## VITISV_044129 – Aldehyde dehydrogenase in Vitis vinifera

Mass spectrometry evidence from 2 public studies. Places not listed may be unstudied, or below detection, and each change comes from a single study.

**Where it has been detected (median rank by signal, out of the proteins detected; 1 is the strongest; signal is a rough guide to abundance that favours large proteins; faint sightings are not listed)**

* young leaf | rank 220 of 2400 (1 study)
* young leaf (Vitis vinifera with Grapevine red blotch virus) | rank 230 of 2400 (1 study)
* leaf (Vitis vinifera with Grapevine red blotch virus) | rank 270 of 3000 (1 study)
* leaf | rank 290 of 2900 (1 study)
* berry skin (Vitis vinifera with Vitis labrusca) | rank 190 of 820 (1 study)
* berry skin | rank 350 of 940 (1 study)
* leaf petiole (Vitis vinifera with Grapevine red blotch virus) | rank 2600 of 4000 (1 study)